**Sus scrofa EFR3 homolog A (EFR3A)**

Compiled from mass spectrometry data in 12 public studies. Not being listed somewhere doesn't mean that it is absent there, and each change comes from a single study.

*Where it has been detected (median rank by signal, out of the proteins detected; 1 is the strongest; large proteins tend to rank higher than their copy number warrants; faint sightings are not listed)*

- sperm; #330 of 1300 (1 study)
- anterior pituitary cells; #1500 of 6400 (1 study)
- sperm; #1100 of 1700 (1 study)
- pancreas; #2500 of 6900 (1 study)
- pituitary gland; #2700 of 6400 (1 study)
- lung; #2300 of 4600 (1 study)
- lung; #3000 of 6100 (1 study)
- endometrium; #3000 of 5100 (1 study)
- pancreatic ductal organoids; #4300 of 8300 (1 study)
- liver; #3900 of 5600 (1 study)

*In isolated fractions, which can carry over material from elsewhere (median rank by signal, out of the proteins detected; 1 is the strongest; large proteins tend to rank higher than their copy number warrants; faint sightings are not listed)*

- gastric parietal cells, tubulovesicles; #180 of 2400 (1 study)
- gastric parietal cells, stimulation-associated vesicles; #240 of 2400 (1 study)

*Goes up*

- 240 days vs 60 days of age — backfat of Ningxiang barrow pigs — 1.3x (n=3)